== Gallus gallus CCNA2, Cyclin-A2 ==

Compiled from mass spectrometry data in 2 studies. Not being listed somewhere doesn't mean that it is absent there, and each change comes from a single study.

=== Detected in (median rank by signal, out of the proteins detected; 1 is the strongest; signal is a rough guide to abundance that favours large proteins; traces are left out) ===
- DT40 cells; rank 860 of 4100 (1 study)
- bursa of Fabricius (Gallus gallus with Reticuloendotheliosis virus); rank 3100 of 5600 (1 study)

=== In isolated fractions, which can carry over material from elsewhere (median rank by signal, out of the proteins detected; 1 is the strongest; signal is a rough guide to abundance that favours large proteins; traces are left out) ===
- DT40 cells, chromatin; rank 1500 of 5700 (1 study)